## Arabidopsis thaliana At5g16870, peptidyl-tRNA hydrolase

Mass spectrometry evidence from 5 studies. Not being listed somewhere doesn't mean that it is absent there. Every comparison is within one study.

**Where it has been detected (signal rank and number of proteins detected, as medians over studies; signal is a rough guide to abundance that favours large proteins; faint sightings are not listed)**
- whole plant: no. 3600 of 8400 (2 studies, 2700 to 4400)
- seed: no. 5000 of 7800 (1 study)

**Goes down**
- Arabidopsis thaliana suspension cell cultures | phosphite vs phosphate-starved | 1.6x (n=4)
- whole seedlings of Arabidopsis thaliana Col-0 grown 3 days in the dark | 24 h white light vs 0 h (etiolated) | 1.7x (n=3)
- whole seedlings of Arabidopsis thaliana Col-0 grown 3 days in the dark | 72 h white light vs 0 h (etiolated) | 3.5x (n=3)
- whole seedlings of Arabidopsis thaliana Col-0 grown 3 days in the dark | 96 h white light vs 0 h (etiolated) | 2.9x (n=3)
- Arabidopsis thaliana Col-0 plants | carbon starvation vs control with carbon | 1.9x (n=4)